== Probable ATP-dependent RNA helicase DDX52 (CELE_R05D11.4), Caenorhabditis elegans [Q21736] ==

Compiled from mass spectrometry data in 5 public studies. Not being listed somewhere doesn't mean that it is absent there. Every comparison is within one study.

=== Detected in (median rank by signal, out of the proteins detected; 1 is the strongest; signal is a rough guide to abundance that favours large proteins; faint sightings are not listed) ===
  young adult; #1100 of 5400 (1 study)
  whole organism; #2300 of 3800 (1 study)
  whole body; #3000 of 5100 (2 studies, 2400 to 3500)

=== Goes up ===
  L3 larvae (exiting dauer) vs dauer larvae [whole daf-2(e1370) mutant Caenorhabditis elegans larvae]: quantified only in L3 larva (n=3)
  ncl-1 RNAi vs control RNAi at adult day 2 [whole adult Caenorhabditis elegans worms fed E. coli HT115]: 1.5× (n=5)